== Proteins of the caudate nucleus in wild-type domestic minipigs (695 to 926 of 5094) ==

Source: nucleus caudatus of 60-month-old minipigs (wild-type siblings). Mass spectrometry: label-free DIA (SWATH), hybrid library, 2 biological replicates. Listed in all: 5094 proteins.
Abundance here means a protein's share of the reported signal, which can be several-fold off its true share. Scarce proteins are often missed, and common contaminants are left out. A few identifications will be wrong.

695. SUGT1 – Protein SGT1 homolog [A0A4X1V9C5] [180 ppm]
696. LLGL1 – LLGL scribble cell polarity complex component 1 [A0A8W4F7S8] [180 ppm]
697. PFN1 – Profilin [F1RFY1] [180 ppm]
698. RAB18 – Ras-related protein Rab-18 [I3LC07] [180 ppm]
699. PSMA1 – Proteasome subunit alpha type [A0A5G2QI19] [180 ppm]
700. ERMN – Ermin [A0A287AH29] [180 ppm]
701. RPS3 – Small ribosomal subunit protein uS3 [Q0Z8U2] [180 ppm]
702. NRXN3 – Neurexin 3 [A0A287AG03] [180 ppm]
703. CORO2B – Coronin [A0A286ZS32] [180 ppm]
704. DDX1 – ATP-dependent RNA helicase [F1SCS1] [180 ppm]
705. GNA11 – Guanine nucleotide-binding protein subunit alpha-11 [Q2XSV9] [180 ppm]
706. PRKAR2A – cAMP-dependent protein kinase type II-alpha regulatory subunit [A0A287AEK2] [180 ppm]
707. RAB14 – Ras-related protein Rab-14 [Q52NJ6] [170 ppm]
708. ACSL6 – Long-chain-fatty-acid--CoA ligase [A0A480ZTJ9] [170 ppm]
709. NGEF – Ephexin-1 isoform 2 [F1SM48] [170 ppm]
710. MTHFD1 – C-1-tetrahydrofolate synthase, cytoplasmic [F1SA74] [170 ppm]
711. DSTN – Destrin [P60982] [170 ppm]
712. DHRS11 – Dehydrogenase/reductase SDR family member 11 [F1S1B9] [170 ppm]
713. CAPZA1 – F-actin-capping protein subunit alpha-1 [A0PFK5] [170 ppm]
714. EPS15L1 – Epidermal growth factor receptor substrate 15-like 1 [A0A287B5N2] [170 ppm]
715. PSD3 – Pleckstrin and Sec7 domain containing 3 [A0A5G2QNH6] [170 ppm]
716. PSMC4 – 26S proteasome regulatory subunit 6B [A0A4X1SRU3] [170 ppm]
717. CMPK1 – UMP-CMP kinase [Q29561] [170 ppm]
718. MACROH2A1 – Core histone macro-H2A [A0A287B3D7] [170 ppm]
719. PTPA – Serine/threonine-protein phosphatase 2A activator [A0A287BT03] [170 ppm]
720. IPO5 – Importin 5 [A0A5G2RIC0] [170 ppm]
721. VAPA – Vesicle-associated membrane protein-associated protein A [A0A287AC42] [170 ppm]
722. TMOD1 – Tropomodulin-1 [A0A4X1UDZ5] [170 ppm]
723. CYCS – Cytochrome c [P62895] [170 ppm]
724. SLC17A7 – Vesicular glutamate transporter 1 [F1RHZ7] [170 ppm]
725. DYNC1LI2 – Dynein light intermediate chain [A0A287BSZ9] [170 ppm]
726. NDUFV3 – NADH:ubiquinone oxidoreductase subunit V3 [A0A287AWH6] [170 ppm]
727. NAXE – NAD(P)H-hydrate epimerase [A0A5G2QPA8] [170 ppm]
728. NTM – Neurotrimin [A0A287AAC2] [170 ppm]
729. SQOR – Sulfide:quinone oxidoreductase, mitochondrial [F1SN58] [170 ppm]
730. HNRNPR – Heterogeneous nuclear ribonucleoprotein R isoform X2 [M3V815] [170 ppm]
731. TPPP3 – Tubulin polymerization-promoting protein family member 3 [A0A4X1UMD5] [170 ppm]
732. APMAP – Adipocyte plasma membrane-associated protein [A0A287A6K7] [170 ppm]
733. SORBS1 – Sorbin and SH3 domain containing 1 [A0A286ZJC9] [160 ppm]
734. LOC100519675 – Large ribosomal subunit protein eL33 [A0A4X1TPT1] [160 ppm]
735. NDUFS8 – NADH dehydrogenase [ubiquinone] iron-sulfur protein 8, mitochondrial [A0A287BDC0] [160 ppm]
736. FKBP4 – peptidylprolyl isomerase [A0A5G2QVN7] [160 ppm]
737. MYO18A – Unconventional myosin-XVIIIa [A0A287APV2] [160 ppm]
738. NDUFA8 – NADH dehydrogenase [ubiquinone] 1 alpha subcomplex subunit 8 [F1SLR1] [160 ppm]
739. PREP – Prolyl endopeptidase [P23687] [160 ppm]
740. RPL4 – Large ribosomal subunit protein uL4 [A0A8D1S998] [160 ppm]
741. FTL – Ferritin light chain [P19133] [160 ppm]
742. EPRS1 – Bifunctional glutamate/proline--tRNA ligase [F1S9K5] [160 ppm]
743. S100A16 – Protein S100 [F2Z5M4] [160 ppm]
744. HINT1 – Histidine triad nucleotide binding protein 1 [F1RKI3] [160 ppm]
745. ACTR1A – Alpha-centractin [F2Z5G5] [160 ppm]
746. ACO1 – Cytoplasmic aconitate hydratase [A0A287BQT2] [160 ppm]
747. EEF1B – Elongation factor 1-beta [P29412] [160 ppm]
748. CDC37 – Hsp90 co-chaperone Cdc37 [Q684M6] [160 ppm]
749. SCCPDH – Saccharopine dehydrogenase-like oxidoreductase [F1S8P1] [160 ppm]
750. PACS1 – Phosphofurin acidic cluster sorting protein 1 [A0A287BMC4] [160 ppm]
751. LANCL2 – LanC-like protein 2 [A0A287AQ33] [160 ppm]
752. LMNB2 – Lamin-B2 [A0A287ADV8] [160 ppm]
753. ARPC5L – Actin-related protein 2/3 complex subunit 5 [A0A5K1VDW0] [160 ppm]
754. ECHDC1 – Ethylmalonyl-CoA decarboxylase [A0A4X1UF11] [160 ppm]
755. LOC106510200 – Glutathione S-transferase [A0A5G2R4D9] [160 ppm]
756. PTPRD – Receptor-type tyrosine-protein phosphatase delta [A0A5G2R128] [160 ppm]
757. SLC17A6 – Solute carrier family 17 member 6 [A0A4X1T1J7] [160 ppm]
758. RACK1 – Small ribosomal subunit protein RACK1 [P63246] [160 ppm]
759. SLC32A1 – Vesicular inhibitory amino acid transporter [F1SDX2] [160 ppm]
760. CNN3 – Calponin [A0A5G2QAL2] [160 ppm]
761. ANLN – Anillin [A0A5G2R9P5] [160 ppm]
762. TPD52L1 – TPD52 like 1 [F1S2V2] [160 ppm]
763. GPD1 – Glycerol-3-phosphate dehydrogenase [NAD(+)] [A0A4X1WCQ0] [160 ppm]
764. PRXL2A – Peroxiredoxin-like 2A [A0A4X1SI63] [160 ppm]
765. RPL7A – 60S ribosomal protein L7a [A0A287BM53] [160 ppm]
766. PABPC1 – Polyadenylate-binding protein [F2Z557] [160 ppm]
767. BTBD8 – BTB/POZ domain-containing protein 8 [A0A286ZV78] [160 ppm]
768. NDUFS4 – NADH dehydrogenase [ubiquinone] iron-sulfur protein 4, mitochondrial [A0A4X1SN37] [160 ppm]
769. EIF5A – Translation initiation factor 5A C-terminal domain-containing protein [A0A287B356] [160 ppm]
770. SFXN3 – Sidoreflexin [A0A8D0VN38] [160 ppm]
771. IVD – Isovaleryl-CoA dehydrogenase, mitochondrial [A0A8D0UIS6] [160 ppm]
772. EIF4A2 – RNA helicase [A0A4X1UGE4] [160 ppm]
773. AGAP2 – Arf-GAP with GTPase, ANK repeat and PH domain-containing protein 2 [A0A287BC30] [160 ppm]
774. CDK5 – Cyclin-dependent kinase 5 [Q197W4] [160 ppm]
775. EHD1 – EH domain-containing protein 1 [A0A5G2RHH2] [150 ppm]
776. REEP5 – Receptor expression-enhancing protein [F1RLG5] [150 ppm]
777. XPNPEP1 – Xaa-Pro aminopeptidase 1 [A0A286ZIJ1] [150 ppm]
778. ATOX1 – Copper transport protein ATOX1 [D0G0C7] [150 ppm]
779. CFL2 – Cofilin-2 [Q5G6V9] [150 ppm]
780. CORO1C – Coronin [F1RGA9] [150 ppm]
781. IMPA1 – Inositol-1-monophosphatase [A0A287AVN0] [150 ppm]
782. MYO6 – Unconventional myosin-VI [Q29122] [150 ppm]
783. BPHL – Biphenyl hydrolase like [F1RWY7] [150 ppm]
784. CTNNA1 – Catenin alpha-1 [A0A8D1G1G9] [150 ppm]
785. LGI1 – Leucine-rich glioma-inactivated protein 1 [A0A8D0X5U1] [150 ppm]
786. CAMK2G – calcium/calmodulin-dependent protein kinase [A0A287BCC5] [150 ppm]
787. NDRG4 – Protein NDRG4 [A0A287BRH1] [150 ppm]
788. PRKCE – Protein kinase C epsilon type [F1S5K7] [150 ppm]
789. ARHGAP1 – Rho GTPase activating protein 1 [A0A5G2QDJ1] [150 ppm]
790. PSMA6 – Proteasome subunit alpha type [F2Z5N0] [150 ppm]
791. MYL6 – Myosin light polypeptide 6 [P60662] [150 ppm]
792. RHOG – Rho-related GTP-binding protein RhoG [Q06AT6] [150 ppm]
793. SND1 – Staphylococcal nuclease domain-containing protein [A0A4X1W1R6] [150 ppm]
794. UBR4 – Ubiquitin protein ligase E3 component n-recognin 4 [F1SUQ5] [150 ppm]
795. LASP1 – LIM and SH3 domain protein 1 [M3VJZ7] [150 ppm]
796. FKBP1A – peptidylprolyl isomerase [Q2VTP6] [150 ppm]
797. LONP1 – Lon protease homolog, mitochondrial [I3L7T4] [150 ppm]
798. VCL – Vinculin [P26234] [150 ppm]
799. RPL6 – Large ribosomal subunit protein eL6 [Q2YGT9] [150 ppm]
800. SLC2A3 – Solute carrier family 2, facilitated glucose transporter member 3 [O62787] [150 ppm]
801. CORO1A – Coronin [A0A287BDS7] [150 ppm]
802. CAB39 – Calcium-binding protein 39 [F1SMX5] [150 ppm]
803. PPP1CB – Serine/threonine-protein phosphatase PP1-beta catalytic subunit [P61292] [150 ppm]
804. WARS1 – Tryptophan--tRNA ligase, cytoplasmic [K9IVV5] [150 ppm]
805. GRHPR – Glyoxylate reductase/hydroxypyruvate reductase [F1ST73] [150 ppm]
806. KIF2A – Kinesin-like protein [A0A286ZJI6] [150 ppm]
807. DBT – Dihydrolipoamide acetyltransferase component of pyruvate dehydrogenase complex [A0A5G2QFH7] [150 ppm]
808. PSMC2 – 26S proteasome regulatory subunit 7 [A0A4X1VCL1] [150 ppm]
809. COPA – Coatomer subunit alpha [F1RJX8] [150 ppm]
810. AK4 – Adenylate kinase 4 [A0A287AIU6] [150 ppm]
811. PSMA5 – Proteasome subunit alpha type [F2Z5K2] [150 ppm]
812. RTCB – RNA-splicing ligase RtcB homolog [Q19PY3] [150 ppm]
813. RABGGTA – Geranylgeranyl transferase type-2 subunit alpha [A5A779] [150 ppm]
814. CADPS2 – Calcium dependent secretion activator 2 [A0A287AQG5] [150 ppm]
815. MATR3 – Matrin-3 [A0A286ZWJ3] [150 ppm]
816. HAGH – Hydroxyacylglutathione hydrolase, mitochondrial [A0A287AZ17] [150 ppm]
817. HSD17B4 – Peroxisomal multifunctional enzyme type 2 [I3LEF8] [150 ppm]
818. NEGR1 – Neuronal growth regulator 1 [A0A287BA17] [150 ppm]
819. PSMD2 – 26S proteasome non-ATPase regulatory subunit 2 [A0A480JRT9] [150 ppm]
820. ADSS1 – Adenylosuccinate synthetase isozyme 1 [A0A287BAF3] [140 ppm]
821. NF2 – Merlin [A0A480KT19] [140 ppm]
822. RPLP0 – Large ribosomal subunit protein uL10 [Q29214] [140 ppm]
823. PGLS – 6-phosphogluconolactonase [A0A286ZS31] [140 ppm]
824. APPL1 – DCC-interacting protein 13-alpha [B5LX40] [140 ppm]
825. ANKRD63 – Ankyrin repeat domain 63 [A0A8W4FEZ0] [140 ppm]
826. PAFAH1B2 – Platelet-activating factor acetylhydrolase IB subunit alpha2 [A0A4X1SWN4] [140 ppm]
827. BLVRB – Flavin reductase (NADPH) [I3LQH7] [140 ppm]
828. BCR – BCR activator of RhoGEF and GTPase [A0A287AIC4] [140 ppm]
829. AHSA1 – Activator of 90 kDa heat shock protein ATPase homolog 1 [A0A4X1T4G7] [140 ppm]
830. COMT – Catechol O-methyltransferase [F1RHN3] [140 ppm]
831. SBF1 – SET binding factor 1 [F1RXT5] [140 ppm]
832. MYL12B – Myosin light chain 12B [F1SM78] [140 ppm]
833. CRIP2 – Cysteine-rich protein 2 [A0A287A2M4] [140 ppm]
834. PDE10A – Phosphodiesterase [A0A287B941] [140 ppm]
835. ANXA4 – Annexin A4 [P08132] [140 ppm]
836. ABR – Active breakpoint cluster region-related protein [A0A287A0G2] [140 ppm]
837. DIP2B – Disco interacting B [A0A5G2Q7V8] [140 ppm]
838. BLMH – Bleomycin hydrolase [F1RN71] [140 ppm]
839. PCDH1 – Protocadherin 1 [A0A287AU89] [140 ppm]
840. GIT1 – GIT ArfGAP 1 [F1RN87] [140 ppm]
841. DYNC1LI1 – Dynein light intermediate chain [A0A287AIW3] [140 ppm]
842. SCN2A – Sodium channel protein [A0A286ZLY4] [140 ppm]
843. MSN – Moesin [A0A8W4FGG7] [140 ppm]
844. ADAM22 – ADAM metallopeptidase domain 22 [A0A287BHK8] [140 ppm]
845. WDR47 – WD repeat domain 47 [A0A5G2QLE0] [140 ppm]
846. CSE1L – Exportin-2 [I3LPP4] [140 ppm]
847. NDUFA7 – NADH dehydrogenase [ubiquinone] 1 alpha subcomplex subunit 7 [A0A8W4F7N8] [140 ppm]
848. AK3 – GTP:AMP phosphotransferase AK3, mitochondrial [A0A4X1W814] [140 ppm]
849. EPN1 – Epsin 1 [A0A286ZY48] [140 ppm]
850. PEA15 – Astrocytic phosphoprotein PEA-15 [A0A287AGA5] [140 ppm]
851. NDUFC2 – NADH:ubiquinone oxidoreductase subunit C2 [A0A8W4FJS9] [140 ppm]
852. BSG – Basigin [A0A5G2QGZ8] [140 ppm]
853. ARHGEF2 – Rho guanine nucleotide exchange factor 2 [A0A287B6A9] [140 ppm]
854. CYRIB – CYFIP related Rac1 interactor B [A0A8D0HXM4] [140 ppm]
855. ILF3 – Interleukin enhancer binding factor 3 [K7GL83] [140 ppm]
856. TMEM19 – Ras-related protein Rab-21 [A0A287A4W6] [140 ppm]
857. PPFIA3 – PTPRF interacting protein alpha 3 [I3LBV8] [140 ppm]
858. SPTBN4 – Spectrin beta, non-erythrocytic 4 [A0A286ZJ09] [140 ppm]
859. PDHX – Dihydrolipoamide acetyltransferase component of pyruvate dehydrogenase complex [A0A5G2QSG9] [140 ppm]
860. GNL1 – Guanine nucleotide-binding protein-like 1 [I7GF95] [140 ppm]
861. LIN7A – Protein lin-7 homolog [A0A480PM95] [140 ppm]
862. ATP6V1F – V-type proton ATPase subunit F [A0A8D1H0W9] [130 ppm]
863. LRRC47 – Leucine-rich repeat-containing protein 47 [A0A287AYY7] [130 ppm]
864. LARS1 – Leucine--tRNA ligase, cytoplasmic [A0A5G2R6F2] [130 ppm]
865. OGA – Protein O-GlcNAcase [F1S8T6] [130 ppm]
866. GNA13 – G protein subunit alpha 13 [A0A287A853] [130 ppm]
867. PSMA3 – Proteasome subunit alpha type [F1SSL6] [130 ppm]
868. NIPSNAP2 – Nipsnap homolog 2 [A0A287ABB8] [130 ppm]
869. GNG3 – Guanine nucleotide-binding protein subunit gamma [A0A286ZLJ8] [130 ppm]
870. NSFL1C – NSFL1 cofactor p47 [F1S880] [130 ppm]
871. PDIA6 – Protein disulfide-isomerase A6 [A0A4X1UE23] [130 ppm]
872. FMNL2 – Formin like 2 [A0A5G2REY5] [130 ppm]
873. PLIN3 – Perilipin [A0A286ZIN9] [130 ppm]
874. ERP29 – Endoplasmic reticulum resident protein 29 [F1RJM2] [130 ppm]
875. BCAP31 – B-cell receptor-associated protein [F1S2A8] [130 ppm]
876. TXNL1 – Thioredoxin-like protein 1 [F1S1X9] [130 ppm]
877. DCXR – L-xylulose reductase [A0A286ZQ44] [130 ppm]
878. RPS13 – Small ribosomal subunit protein uS15 [A0A4X1TFR5] [130 ppm]
879. GPS1 – COP9 signalosome complex subunit 1 [A0A287AAK1] [130 ppm]
880. HSPA12B – Heat shock protein family A (Hsp70) member 12B [A0A287A935] [130 ppm]
881. UQCRQ – Cytochrome b-c1 complex subunit 8 [A0A4X1UYT9] [130 ppm]
882. MON1A – Vacuolar fusion protein MON1 homolog [I3LLG1] [130 ppm]
883. MPI – Mannose-6-phosphate isomerase [A0A287BNZ5] [130 ppm]
884. SYPL1 – Synaptophysin like 1 [A0A8W4FCL5] [130 ppm]
885. PITHD1 – PITH domain-containing protein 1 [I3L9H4] [130 ppm]
886. GNAL – G protein subunit alpha L [A0A4X1VNM1] [130 ppm]
887. RPS18 – Small ribosomal subunit protein uS13 [P62272] [130 ppm]
888. PAFAH1B3 – Platelet-activating factor acetylhydrolase IB subunit alpha1 [F1RGI2] [130 ppm]
889. TWF2 – Twinfilin actin binding protein 2 [A0A5G2Q7I8] [130 ppm]
890. HSPG2 – Basement membrane-specific heparan sulfate proteoglycan core protein [A0A286ZHV7] [130 ppm]
891. PITPNA – Phosphatidylinositol transfer protein alpha isoform [A0A5G2R815] [130 ppm]
892. SLC6A17 – Transporter [F1S617] [130 ppm]
893. PSMD3 – 26S proteasome non-ATPase regulatory subunit 3 [F1RXA7] [130 ppm]
894. HNRNPH1 – Heteroous nuclear ribonucleoprotein H1 [I3L816] [130 ppm]
895. PPP2R5D – Serine/threonine-protein phosphatase 2A 56 kDa regulatory subunit [A5GFQ9] [130 ppm]
896. MICOS13 – MICOS complex subunit MIC13 [F1SBU8] [130 ppm]
897. CALR3 – Calreticulin [A0A4X1UTP0] [130 ppm]
898. FARSB – Phenylalanine--tRNA ligase beta subunit [A0A5G2QCB3] [130 ppm]
899. RPL7 – Large ribosomal subunit protein uL30 [A0A8W4FHN2] [130 ppm]
900. BPNT1 – 3'(2'),5'-bisphosphate nucleotidase 1 [A0A287A722] [130 ppm]
901. DNAJA2 – DnaJ homolog subfamily A member 2 [F1RP05] [130 ppm]
902. ASL – Argininosuccinate lyase [F1RJH8] [130 ppm]
903. SORBS2 – Sorbin and SH3 domain containing 2 [A0A287A9Z6] [130 ppm]
904. FARSA – Phenylalanine--tRNA ligase alpha subunit [F1SD97] [130 ppm]
905. PLS3 – Plastin-3 [A0A5K1TXL1] [130 ppm]
906. ANXA7 – Annexin [F1SU59] [130 ppm]
907. HOMER1 – Homer protein homolog 1 [A0A4X1T413] [130 ppm]
908. GART – Trifunctional purine biosynthetic protein adenosine-3 [A0A8W4FJW8] [120 ppm]
909. CAT – Catalase [O62839] [120 ppm]
910. MT-ATP8 – ATP synthase F(0) complex subunit 8 [Q35914] [120 ppm]
911. A0A287A608 [120 ppm]
912. WASF1 – Wiskott-Aldrich syndrome protein family member [A0A4X1V6V5] [120 ppm]
913. ATL3 – Atlastin GTPase 3 [A0A5G2QCA3] [120 ppm]
914. RPS3A – Small ribosomal subunit protein eS1 [A0A4X1SK65] [120 ppm]
915. GDAP1 – Ganglioside-induced differentiation-associated protein 1 [F1RWK1] [120 ppm]
916. TARS1 – threonine--tRNA ligase [F1SP18] [120 ppm]
917. PSMA4 – Proteasome subunit alpha type [A0A5G2QL81] [120 ppm]
918. SH3GL3 – SH3 domain containing GRB2 like 3, endophilin A3 [I3LPZ5] [120 ppm]
919. SLC14A1 – Urea transporter 1 [A0A287ARM7] [120 ppm]
920. CAPN2 – Calpain-2 catalytic subunit [A0A5G2QPE1] [120 ppm]
921. CASKIN1 – Caskin-1 [I3LCF2] [120 ppm]
922. COPS2 – COP9 signalosome complex subunit 2 [A0A5K1ULP5] [120 ppm]
923. CSDE1 – Cold shock domain-containing protein E1 [A0A287B2T9] [120 ppm]
924. SNCG – Gamma-synuclein [A7YX24] [120 ppm]
925. STUM – Stum, mechanosensory transduction mediator homolog [A0A5G2R746] [120 ppm]
926. MFN2 – Mitofusin 2 [A0A287BLE2] [120 ppm]